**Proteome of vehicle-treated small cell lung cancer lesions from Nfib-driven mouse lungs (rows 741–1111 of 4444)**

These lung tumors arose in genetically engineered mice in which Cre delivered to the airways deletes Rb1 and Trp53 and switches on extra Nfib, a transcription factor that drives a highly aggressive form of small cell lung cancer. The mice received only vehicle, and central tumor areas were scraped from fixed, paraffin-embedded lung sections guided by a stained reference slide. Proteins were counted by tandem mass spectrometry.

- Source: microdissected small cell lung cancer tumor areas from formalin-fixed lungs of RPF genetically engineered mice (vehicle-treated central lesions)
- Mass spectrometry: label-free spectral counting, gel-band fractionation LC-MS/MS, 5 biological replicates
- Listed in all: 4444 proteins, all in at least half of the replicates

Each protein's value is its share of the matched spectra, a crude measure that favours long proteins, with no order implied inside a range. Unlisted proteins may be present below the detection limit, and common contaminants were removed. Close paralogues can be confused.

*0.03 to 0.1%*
Actin-like protein 6A (Actl6a/Actl6b) [Q9Z2N8]; Alcohol dehydrogenase class-3 (Adh5/Adh7) [P28474]; Adenylosuccinate lyase (Adsl) [P54822]; Rho guanine nucleotide exchange factor 2 (Arhgef2) [Q60875]; V-type proton ATPase subunit H (Atp6v1h) [Q8BVE3]; Large proline-rich protein BAG6 (Bag6) [Q9Z1R2]; Barrier-to-autointegration factor (Banf1) [O54962]; Bcl-2-associated transcription factor 1 (Bclaf1) [Q8K019]; Calcyclin-binding protein (Cacybp) [Q9CXW3]; Cell division cycle and apoptosis regulator protein 1 (Ccar1) [Q8CH18]; Chitinase-like protein 3 (Chil3) [O35744]; COP9 signalosome complex subunit 2 (Cops2) [P61202]; Coronin-1A (Coro1a) [O89053]; Cleavage and polyadenylation specificity factor subunit 6 (Cpsf6) [Q6NVF9]; Cysteine-rich protein 2 (Crip2) [Q9DCT8]; Catenin delta-1 (Ctnnd1) [P30999]; Src substrate cortactin (Cttn) [Q60598]; Drebrin (Dbn1) [Q9QXS6]; Drebrin-like protein (Dbnl) [Q62418]; Putative hydrolase DDAH2 (Ddah2) [Q99LD8]; Cytoplasmic dynein 1 intermediate chain 2 (Dync1i2) [O88487]; Cytoplasmic dynein 1 light intermediate chain 1 (Dync1li1) [Q8R1Q8]; Enoyl-CoA delta isomerase 1, mitochondrial (Eci1) [P42125]; Proteasome adapter and scaffold protein ECM29 (Ecpas) [Q6PDI5]; Eukaryotic translation initiation factor 3 subunit F (Eif3f) [Q9DCH4]; Eukaryotic translation initiation factor 3 subunit H (Eif3h) [Q91WK2]; Emerin (Emd) [O08579].
Eukaryotic peptide chain release factor subunit 1 (Etf1) [Q8BWY3]; Prothrombin (F2) [P19221]; Phenylalanine--tRNA ligase alpha subunit (Farsa) [Q8C0C7]; Peptidyl-prolyl cis-trans isomerase FKBP1A (Fkbp1a) [P26883]; Transcriptional repressor p66-beta (Gatad2b) [Q8VHR5]; Guanine nucleotide-binding protein G(s) subunit alpha isoforms short (Gnas/Gnal) [P63094]; COP9 signalosome complex subunit 1 (Gps1) [Q99LD4]; Glutathione reductase, mitochondrial (Gsr) [P47791]; Histidine--tRNA ligase, cytoplasmic (Hars1) [Q61035]; Hypoxanthine-guanine phosphoribosyltransferase (Hprt1) [P00493]; Peroxisomal multifunctional enzyme type 2 (Hsd17b4) [P51660]; Insulin-degrading enzyme (Ide) [Q9JHR7]; Isocitrate dehydrogenase [NAD] subunit gamma 1, mitochondrial (Idh3g) [P70404]; Inter-alpha-trypsin inhibitor heavy chain H2 (Itih2) [Q61703]; Leucine-rich repeat-containing protein 47 (Lrrc47) [Q505F5]; Methyl-CpG-binding protein 2 (Mecp2) [Q9Z2D6]; Methionine aminopeptidase 2 (Metap2) [O08663]; Metastasis-associated protein MTA1 (Mta1) [Q8K4B0]; Exosome RNA helicase MTR4 (Mtrex) [Q9CZU3]; Myosin light chain 4 (Myl4) [P09541]; Nuclear cap-binding protein subunit 1 (Ncbp1) [Q3UYV9]; Nuclear factor 1 B-type (Nfib) [P97863]; Nucleobindin-1 (Nucb1) [Q02819]; Nuclear pore complex protein Nup93 (Nup93) [Q8BJ71]; UDP-N-acetylglucosamine--peptide N-acetylglucosaminyltransferase 110 kDa subunit (Ogt) [Q8CGY8]; Protein polybromo-1 (Pbrm1) [Q8BSQ9]; ATP-dependent 6-phosphofructokinase, liver type (Pfkl) [P12382].
D-3-phosphoglycerate dehydrogenase (Phgdh) [Q61753]; Polymerase delta-interacting protein 3 (Poldip3) [Q8BG81]; NADPH--cytochrome P450 reductase (Por) [P37040]; Periostin (Postn) [Q62009]; Peptidyl-prolyl cis-trans isomerase E (Ppie) [Q9QZH3]; Protein phosphatase 1G (Ppm1g) [Q61074]; Serine/threonine-protein phosphatase PP1-beta catalytic subunit (Ppp1cb) [P62141]; Nuclear inhibitor of protein phosphatase 1 (Ppp1r8) [Q8R3G1]; Pre-mRNA-processing factor 6 (Prpf6) [Q91YR7]; Proteasome subunit alpha type-4 (Psma4) [Q9R1P0]; 26S proteasome non-ATPase regulatory subunit 12 (Psmd12) [Q9D8W5]; Ran-binding protein 3 (Ranbp3) [Q9CT10]; Large ribosomal subunit protein eL14 (Rpl14) [Q9CR57]; Large ribosomal subunit protein eL15 (Rpl15) [Q9CZM2]; Large ribosomal subunit protein eL32 (Rpl32/Rpl32-ps) [P62911]; Regulation of nuclear pre-mRNA domain-containing protein 1B (Rprd1b) [Q9CSU0]; Small ribosomal subunit protein uS9 (Rps16) [P14131]; Deoxynucleoside triphosphate triphosphohydrolase SAMHD1 (Samhd1) [Q60710]; U4/U6.U5 tri-snRNP-associated protein 1 (Sart1) [Q9Z315]; Mitochondrial 2-oxoglutarate/malate carrier protein (Slc25a11) [Q9CR62]; SWI/SNF-related matrix-associated actin-dependent regulator of chromatin subfamily E member 1 (Smarce1) [O54941]; WD40 repeat-containing protein SMU1 (Smu1) [Q3UKJ7]; U5 small nuclear ribonucleoprotein 40 kDa protein (Snrnp40) [Q6PE01]; U1 small nuclear ribonucleoprotein A (Snrpa) [Q62189]; Sorting nexin-6 (Snx6) [Q6P8X1]; Serine/arginine repetitive matrix protein 1 (Srrm1) [Q52KI8]; Cohesin subunit SA-2 (Stag2) [O35638].
Serine-threonine kinase receptor-associated protein (Strap) [Q9Z1Z2]; Transcription elongation factor SPT6 (Supt6h) [Q62383]; Threonine--tRNA ligase 1, cytoplasmic (Tars1) [Q9D0R2]; Tubulin alpha-1A chain (Tuba1a) [P68369]; Thioredoxin domain-containing protein 5 (Txndc5) [Q91W90]; Thioredoxin reductase 1, cytoplasmic (Txnrd1) [Q9JMH6]; Ubiquilin-2 (Ubqln2) [Q9QZM0]; E3 ubiquitin-protein ligase UHRF1 (Uhrf1) [Q8VDF2]; Ubiquitin carboxyl-terminal hydrolase 9X (Usp9x) [P70398]; Synaptic vesicle membrane protein VAT-1 homolog (Vat1) [Q62465]; Non-selective voltage-gated ion channel VDAC3 (Vdac3) [Q60931]; WD repeat and HMG-box DNA-binding protein 1 (Wdhd1) [P59328]; 14-3-3 protein gamma (Ywhag) [P61982]; Zinc finger protein 512 (Znf512) [Q69Z99].

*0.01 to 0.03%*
ATP-binding cassette sub-family F member 1 (Abcf1) [Q6P542]; Medium-chain specific acyl-CoA dehydrogenase, mitochondrial (Acadm) [P45952]; Alpha-actinin-2 (Actn2) [Q9JI91]; Alpha-adducin (Add1) [Q9QYC0]; Activity-dependent neuroprotector homeobox protein (Adnp) [Q9Z103]; Adenylosuccinate synthetase isozyme 2 (Adss2) [P46664]; Afadin (Afdn) [Q9QZQ1]; Protein argonaute-2 (Ago2) [Q8CJG0]; Activator of 90 kDa heat shock protein ATPase homolog 1 (Ahsa1) [Q8BK64]; CD166 antigen (Alcam) [Q61490]; 4-trimethylaminobutyraldehyde dehydrogenase (Aldh9a1) [Q9JLJ2]; Aminopeptidase N (Anpep) [P97449]; AP-2 complex subunit alpha-1 (Ap2a1) [P17426]; AP-3 complex subunit delta-1 (Ap3d1) [O54774]; Beta-2-glycoprotein 1 (Apoh) [Q01339]; Rho GTPase-activating protein 1 (Arhgap1) [Q5FWK3]; Actin-related protein 2/3 complex subunit 1B (Arpc1b) [Q9WV32]; Actin-related protein 2/3 complex subunit 4 (Arpc4) [P59999]; Asparagine synthetase [glutamine-hydrolyzing] (Asns) [Q61024]; Transcriptional regulator ATRX (Atrx) [Q61687]; Ataxin-10 (Atxn10) [P28658]; Apoptosis regulator BAX (Bax) [Q07813].
Bleomycin hydrolase (Blmh) [Q8R016]; Biliverdin reductase A (Blvra) [Q9CY64]; Flavin reductase (NADPH) (Blvrb) [Q923D2]; Bromodomain-containing protein 3 (Brd3) [Q8K2F0]; Calumenin (Calu) [O35887]; Calcium/calmodulin-dependent protein kinase type II subunit beta (Camk2b) [P28652]; Macrophage-capping protein (Capg) [P24452]; Calpain-2 catalytic subunit (Capn2) [O08529]; F-actin-capping protein subunit alpha-1 (Capza1) [P47753]; CD2-associated protein (Cd2ap) [Q9JLQ0]; Protein CDV3 (Cdv3) [Q4VAA2]; Complement factor H (Cfh) [P06909]; Chromatin target of PRMT1 protein (Chtop) [Q9CY57]; N-acylneuraminate cytidylyltransferase (Cmas) [Q99KK2]; CCHC-type zinc finger nucleic acid binding protein (Cnbp) [P53996]; Collagen alpha-1(I) chain (Col1a1) [P11087]; COP9 signalosome complex subunit 3 (Cops3) [O88543]; Coactosin-like protein (Cotl1) [Q9CQI6]; Cytochrome c oxidase subunit 5A, mitochondrial (Cox5a) [P12787]; Cytochrome c oxidase subunit 6C (Cox6c) [Q9CPQ1]; Oxygen-dependent coproporphyrinogen-III oxidase, mitochondrial (Cpox) [P36552]; Cleavage and polyadenylation specificity factor subunit 1 (Cpsf1) [Q9EPU4].
Alpha-crystallin B chain (Cryab) [P23927]; Cysteine and glycine-rich protein 2 (Csrp2) [P97314]; Beta-catenin-like protein 1 (Ctnnbl1) [Q9CWL8]; Cathepsin B (Ctsb) [P10605]; Cullin-4B (Cul4b) [A2A432]; Cullin-5 (Cul5) [Q9D5V5]; Cytochrome b5 type B (Cyb5b) [Q9CQX2]; Cytoplasmic FMR1-interacting protein 1 (Cyfip1) [Q7TMB8]; CYFIP-related Rac1 interactor B (Cyrib) [Q921M7]; DAZ-associated protein 1 (Dazap1) [Q9JII5]; Acyl-CoA-binding protein (Dbi) [P31786]; ATP-dependent RNA helicase DDX19A (Ddx19a/Ddx25) [Q61655]; ATP-dependent RNA helicase DHX30 (Dhx30) [Q99PU8]; Exosome complex exonuclease RRP44 (Dis3) [Q9CSH3]; Dihydrolipoyllysine-residue succinyltransferase component of 2-oxoglutarate dehydrogenase complex, mitochondrial (Dlst) [Q9D2G2]; Dedicator of cytokinesis protein 7 (Dock7/Dock8) [Q8R1A4]; Dihydropyrimidinase-related protein 3 (Dpysl3) [Q62188]; Enoyl-CoA hydratase, mitochondrial (Echs1) [Q8BH95]; Early endosome antigen 1 (Eea1) [Q8BL66]; Elongation factor 1-beta (Eef1b) [O70251]; Eukaryotic translation initiation factor 2A (Eif2a) [Q8BJW6]; Eukaryotic translation initiation factor 3 subunit M (Eif3m) [Q99JX4].
Eukaryotic translation initiation factor 4 gamma 3 (Eif4g3) [Q80XI3]; Eukaryotic translation initiation factor 5 (Eif5) [P59325]; Elongator complex protein 1 (Elp1) [Q7TT37]; Band 4.1-like protein 2 (Epb41l2) [O70318]; Enhancer of rudimentary homolog (Erh) [P84089]; Endoplasmic reticulum resident protein 44 (Erp44) [Q9D1Q6]; S-formylglutathione hydrolase (Esd) [Q9R0P3]; Electron transfer flavoprotein-ubiquinone oxidoreductase, mitochondrial (Etfdh) [Q921G7]; Protein FAM98B (Fam98b) [Q80VD1]; FERM, ARHGEF and pleckstrin domain-containing protein 1 (Farp1) [F8VPU2]; Fibulin-5 (Fbln5) [Q9WVH9]; Farnesyl pyrophosphate synthase (Fdps) [Q920E5]; Flap endonuclease 1 (Fen1) [P39749]; Four and a half LIM domains protein 1 (Fhl1) [P97447]; Pre-mRNA 3'-end-processing factor FIP1 (Fip1l1) [Q9D824]; Fragile X messenger ribonucleoprotein 1 (Fmr1) [P35922]; RNA-binding protein FXR2 (Fxr2) [Q9WVR4]; Ras GTPase-activating protein-binding protein 2 (G3bp2) [P97379]; Glucose-6-phosphate 1-dehydrogenase X (G6pdx/G6pd2/Nf2) [Q00612]; 1,4-alpha-glucan-branching enzyme (Gbe1) [Q9D6Y9]; ATPase GET3 (Get3) [O54984]; Golgi apparatus protein 1 (Glg1) [Q61543].
Lactoylglutathione lyase (Glo1) [Q9CPU0]; Guanine nucleotide-binding protein G(o) subunit alpha (Gnao1) [P18872]; G protein-regulated inducer of neurite outgrowth 1 (Gprin1) [Q3UNH4]; Glutathione peroxidase 1 (Gpx1) [P11352]; Growth factor receptor-bound protein 2 (Grb2) [Q60631]; GTP-binding protein 1 (Gtpbp1) [O08582]; Glycogenin-1 (Gyg1) [Q9R062]; H-2 class I histocompatibility antigen, Q10 alpha chain (H2-Q10) [P01898]; Hydroxyacyl-coenzyme A dehydrogenase, mitochondrial (Hadh) [Q61425]; Histone deacetylase 2 (Hdac2) [P70288]; Lymphocyte-specific helicase (Hells) [Q60848]; Heat shock protein beta-1 (Hspb1) [P14602]; Basement membrane-specific heparan sulfate proteoglycan core protein (Hspg2) [Q05793]; Ig gamma-2A chain C region, A allele (Ighg/Ighg2a) [P01863]; Immunoglobulin heavy constant mu (Ighm) [P01872]; Protein Red (Ik) [Q9Z1M8]; Inositol monophosphatase 1 (Impa1) [O55023]; Inhibitor of carbonic anhydrase (Inhca) [Q9DBD0]; Phosphatidylinositol 3,4,5-trisphosphate 5-phosphatase 2 (Inppl1) [Q6P549]; Importin-9 (Ipo9) [Q91YE6]; Inter-alpha-trypsin inhibitor heavy chain H1 (Itih1) [Q61702]; Inosine triphosphate pyrophosphatase (Itpa) [Q9D892].
Junction plakoglobin (Jup) [Q02257]; KH domain-containing, RNA-binding, signal transduction-associated protein 3 (Khdrbs3) [Q9R226]; Kinesin-like protein KIF1A (Kif1a) [P33173]; Kinesin-like protein KIF2A (Kif2a) [P28740]; Chromosome-associated kinesin KIF4 (Kif4) [P33174]; Kinesin-like protein KIFC1 (Kifc1) [Q9QWT9]; Importin subunit alpha-1 (Kpna2) [P52293]; Kinectin (Ktn1) [Q61595]; La-related protein 7 (Larp7) [Q05CL8]; Delta(14)-sterol reductase LBR (Lbr) [Q3U9G9]; LIM domain and actin-binding protein 1 (Lima1) [Q9ERG0]; Luc7-like protein 3 (Luc7l3) [Q5SUF2]; Lysozyme C-2 (Lyz2) [P08905]; S-adenosylmethionine synthase isoform type-2 (Mat2a) [Q3THS6]; Mini-chromosome maintenance complex-binding protein (Mcmbp) [Q8R3C0]; NAD-dependent malic enzyme, mitochondrial (Me2/Me3) [Q99KE1]; Microfibrillar-associated protein 1B (Mfap1b/Mfap1a) [C0HKD9]; Macrophage migration inhibitory factor (Mif) [P34884]; 3-mercaptopyruvate sulfurtransferase (Mpst) [Q99J99]; Monofunctional C1-tetrahydrofolate synthase, mitochondrial (Mthfd1l) [Q3V3R1]; Myosin regulatory light chain 2, atrial isoform (Myl7) [Q9QVP4]; Nascent polypeptide-associated complex subunit alpha (Naca) [Q60817].
N-acetylneuraminate-9-phosphate synthase (Nans) [Q99J77]; Alpha-soluble NSF attachment protein (Napa) [Q9DB05]; Nuclear receptor coactivator 5 (Ncoa5) [Q91W39]; NADH dehydrogenase [ubiquinone] 1 alpha subcomplex subunit 10, mitochondrial (Ndufa10) [Q99LC3]; NADH dehydrogenase [ubiquinone] iron-sulfur protein 3, mitochondrial (Ndufs3) [Q9DCT2]; Protein Niban 2 (Niban2) [Q8R1F1]; Homeobox protein Nkx-2.1 (Nkx2-1/Nkx2-4/Nkx2-5/…) [P50220]; Nucleoside diphosphate kinase B (Nme2) [Q01768]; Glycylpeptide N-tetradecanoyltransferase 1 (Nmt1) [O70310]; Nardilysin (Nrdc) [Q8BHG1]; ADP-sugar pyrophosphatase (Nudt5) [Q9JKX6]; Nuclear pore complex protein Nup155 (Nup155) [Q99P88]; Ornithine aminotransferase, mitochondrial (Oat) [P29758]; Obg-like ATPase 1 (Ola1) [Q9CZ30]; Dynamin-like GTPase OPA1, mitochondrial (Opa1/Tlr8) [P58281]; Oxysterol-binding protein 1 (Osbp) [Q3B7Z2]; Platelet-activating factor acetylhydrolase IB subunit alpha1 (Pafah1b3) [Q61205]; Serine/threonine-protein kinase PAK 1 (Pak1) [O88643]; Poly(A) polymerase alpha (Papola/Papolb) [Q61183]; Bifunctional 3'-phosphoadenosine 5'-phosphosulfate synthase 1 (Papss1) [Q60967]; Protein-L-isoaspartate(D-aspartate) O-methyltransferase (Pcmt1) [P23506]; Pyruvate dehydrogenase E1 component subunit alpha, somatic form, mitochondrial (Pdha1) [P35486].
PDZ and LIM domain protein 1 (Pdlim1) [O70400]; 6-phosphogluconolactonase (Pgls) [Q9CQ60]; PH-interacting protein (Phip/Brwd3) [Q8VDD9]; Presequence protease, mitochondrial (Pitrm1) [Q8K411]; Pleiotropic regulator 1 (Plrg1) [Q922V4]; Purine nucleoside phosphorylase (Pnp) [P23492]; DNA polymerase alpha catalytic subunit (Pola1) [P33609]; DNA polymerase delta subunit 2 (Pold2) [O35654]; Protein phosphatase 1 regulatory subunit 7 (Ppp1r7) [Q3UM45]; Protein phosphatase 3 catalytic subunit alpha (Ppp3ca/Ppp3cc) [P63328]; Serine/threonine-protein phosphatase 5 (Ppp5c) [Q60676]; cAMP-dependent protein kinase catalytic subunit beta (Prkacb) [P68181]; cAMP-dependent protein kinase type I-alpha regulatory subunit (Prkar1a/Prkar1b) [Q9DBC7]; cAMP-dependent protein kinase type II-alpha regulatory subunit (Prkar2a) [P12367]; Glucosidase 2 subunit beta (Prkcsh) [O08795]; U4/U6 small nuclear ribonucleoprotein Prp4 (Prpf4) [Q9DAW6]; Pre-mRNA-processing factor 40 homolog A (Prpf40a) [Q9R1C7]; Prosaposin (Psap) [Q61207]; Proteasome subunit alpha type-2 (Psma2) [P49722]; Proteasome subunit beta type-4 (Psmb4) [P99026]; Proteasome subunit beta type-5 (Psmb5) [O55234]; Proteasome subunit beta type-7 (Psmb7) [P70195].
26S proteasome non-ATPase regulatory subunit 4 (Psmd4) [O35226]; 26S proteasome non-ATPase regulatory subunit 5 (Psmd5) [Q8BJY1]; Proteasome activator complex subunit 2 (Psme2) [P97372]; Paraspeckle component 1 (Pspc1) [Q8R326]; Polypyrimidine tract-binding protein 3 (Ptbp3) [Q8BHD7]; Tyrosine-protein phosphatase non-receptor type 11 (Ptpn11) [P35235]; Pumilio homolog 1 (Pum1) [Q80U78]; Transcriptional activator protein Pur-alpha (Pura) [P42669]; Dihydropteridine reductase (Qdpr) [Q8BVI4]; Ras-related protein Rab-1A (Rab1a) [P62821]; Ras-related protein Rab-5C (Rab5c) [P35278]; UV excision repair protein RAD23 homolog B (Rad23b) [P54728]; Ran GTPase-activating protein 1 (Rangap1) [P46061]; Ras-related protein Rap-1b (Rap1b) [Q99JI6]; RNA-binding protein 10 (Rbm10) [Q99KG3]; RNA-binding protein 26 (Rbm26) [Q6NZN0]; RNA-binding protein 8A (Rbm8a) [Q9CWZ3]; Replication factor C subunit 3 (Rfc3) [Q8R323]; Replication factor C subunit 4 (Rfc4) [Q99J62]; Aminopeptidase B (Rnpep) [Q8VCT3]; RNA-binding protein with serine-rich domain 1 (Rnps1) [Q99M28]; RNA-binding protein Ro60 (RO60) [O08848].
Large ribosomal subunit protein uL5 (Rpl11) [Q9CXW4]; Large ribosomal subunit protein uL13 (Rpl13a) [P19253]; Large ribosomal subunit protein eL19 (Rpl19) [P84099]; Large ribosomal subunit protein eL21 (Rpl21) [O09167]; Large ribosomal subunit protein uL14 (Rpl23) [P62830]; Large ribosomal subunit protein uL15 (Rpl27a) [P14115]; Large ribosomal subunit protein eL28 (Rpl28) [P41105]; Large ribosomal subunit protein eL29 (Rpl29) [P47915]; Large ribosomal subunit protein eL30 (Rpl30) [P62889]; Large ribosomal subunit protein eL31 (Rpl31) [P62900]; Small ribosomal subunit protein uS8 (Rps15a) [P62245]; Small ribosomal subunit protein eS17 (Rps17) [P63276]; Small ribosomal subunit protein uS10 (Rps20) [P60867]; Small ribosomal subunit protein eS21 (Rps21) [Q9CQR2]; Small ribosomal subunit protein eS25 (Rps25) [P62852]; Small ribosomal subunit protein eS27-like (Rps27l) [Q6ZWY3]; Ribonucleoside-diphosphate reductase subunit M2 (Rrm2/Rrm2b) [P11157]; Ribosomal L1 domain-containing protein 1 (Rsl1d1) [Q8BVY0]; Reticulon-4 (Rtn4) [Q99P72]; RNA transcription, translation and transport factor protein (RTRAF) [Q9CQE8]; Phosphatidylinositol-3-phosphatase SAC1 (Sacm1l) [Q9EP69]; Sterol carrier protein 2 (Scp2) [P32020].
Secernin-1 (Scrn1) [Q9CZC8]; Succinate dehydrogenase [ubiquinone] iron-sulfur subunit, mitochondrial (Sdhb) [Q9CQA3]; Vesicle-trafficking protein SEC22b (Sec22b) [O08547]; Protein transport protein Sec23B (Sec23b) [Q9D662]; Selenide, water dikinase 1 (Sephs1) [Q8BH69]; Septin-5 (Septin5) [Q9Z2Q6]; Sideroflexin-1 (Sfxn1) [Q99JR1]; Small glutamine-rich tetratricopeptide repeat-containing protein alpha (Sgta) [Q8BJU0]; Shootin-1 (Shtn1) [Q8K2Q9]; Amino acid transporter heavy chain SLC3A2 (Slc3a2) [P10852]; SWI/SNF complex subunit SMARCC2 (Smarcc2) [Q6PDG5]; SWI/SNF-related matrix-associated actin-dependent regulator of chromatin subfamily D member 1 (Smarcd1) [Q61466]; Small nuclear ribonucleoprotein-associated protein B (Snrpb/Snrpn) [P27048]; Small nuclear ribonucleoprotein Sm D3 (Snrpd3) [P62320]; Sorting nexin-1 (Snx1/Ccdc183) [Q9WV80]; Protein SON (Son) [Q9QX47]; Sorbitol dehydrogenase (Sord) [Q64442]; Spermidine synthase (Srm) [Q64674]; Serine/arginine-rich splicing factor 10 (Srsf10) [Q9R0U0]; Serine/arginine-rich splicing factor 4 (Srsf4) [Q8VE97]; Serine/arginine-rich splicing factor 5 (Srsf5) [O35326]; Succinate--CoA ligase [ADP-forming] subunit beta, mitochondrial (Sucla2) [Q9Z2I9].
Succinate--CoA ligase [ADP/GDP-forming] subunit alpha, mitochondrial (Suclg1) [Q9WUM5]; Succinate--CoA ligase [GDP-forming] subunit beta, mitochondrial (Suclg2) [Q9Z2I8]; SUN domain-containing protein 1 (Sun1) [Q9D666]; SUN domain-containing protein 2 (Sun2) [Q8BJS4]; Supervillin (Svil) [Q8K4L3]; Transgelin-3 (Tagln3) [Q9R1Q8]; Treacle protein (Tcof1) [O08784]; Transferrin receptor protein 1 (Tfrc) [Q62351]; Nucleolysin TIAR (Tial1) [P70318]; Transmembrane protein 163 (Tmem163) [Q8C996]; Mitochondrial import receptor subunit TOM70 (Tomm70) [Q9CZW5]; TP53-binding protein 1 (Tp53bp1) [P70399]; Tropomyosin beta chain (Tpm2) [P58774]; Targeting protein for Xklp2 (Tpx2) [A2APB8]; Translin-associated protein X (Tsnax) [Q9QZE7]; Tubulin--tyrosine ligase-like protein 12 (Ttll12) [Q3UDE2]; Tubulin alpha-4A chain (Tuba4a) [P68368]; Tubulin beta-4A chain (Tubb4a) [Q9D6F9]; Tubulin gamma-1 chain (Tubg1/Tubg2) [P83887]; Thioredoxin (Txn) [P10639]; Splicing factor U2AF 35 kDa subunit (U2af1) [Q9D883]; Ubiquitin carboxyl-terminal hydrolase isozyme L3 (Uchl3/Uchl4) [Q9JKB1].
Ubiquitin carboxyl-terminal hydrolase isozyme L5 (Uchl5) [Q9WUP7]; Uridine 5'-monophosphate synthase (Umps) [P13439]; Cytochrome b-c1 complex subunit 7 (Uqcrb) [Q9D855]; General vesicular transport factor p115 (Uso1) [Q9Z1Z0]; Vesicle-associated membrane protein 2 (Vamp2) [P63044]; Synaptic vesicle membrane protein VAT-1 homolog-like (Vat1l) [Q80TB8]; Vacuolar protein sorting-associated protein 4B (Vps4b/Fignl1) [P46467]; WW domain-binding protein 11 (Wbp11) [Q923D5]; Exportin-7 (Xpo7) [Q9EPK7]; Zinc finger RNA-binding protein (Zfr) [O88532]; DBIRD complex subunit ZNF326 (Znf326) [O88291]; Zyxin (Zyx) [Q62523].